Title: msrA Peptide methionine sulfoxide reductase MsrA in Pseudomonas putida

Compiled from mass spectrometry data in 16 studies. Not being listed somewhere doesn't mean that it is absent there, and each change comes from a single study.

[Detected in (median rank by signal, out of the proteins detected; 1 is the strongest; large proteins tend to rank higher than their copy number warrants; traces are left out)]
  cultured cells | no. 670 of 2000 (15 studies, middle half 590 to 800)

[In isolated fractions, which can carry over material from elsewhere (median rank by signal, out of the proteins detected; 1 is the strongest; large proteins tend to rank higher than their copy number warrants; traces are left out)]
  cultured cells, membranes | no. 560 of 2400 (1 study)

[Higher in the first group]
  evolved strain LSM1 vs parental strain JE3692, both in glucose minimal medium, in cells of engineered Pseudomonas putida KT2440 strains: 1.6-fold (n=4)
  48 h vs 8 h in deepwell plates, in Pseudomonas putida KT2440 engineered strain 2595: 1.9-fold (n=3)

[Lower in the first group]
  acetate vs glucose as carbon source, in Pseudomonas putida KT2440 wild-type strain cultures: 1.7-fold (n=3)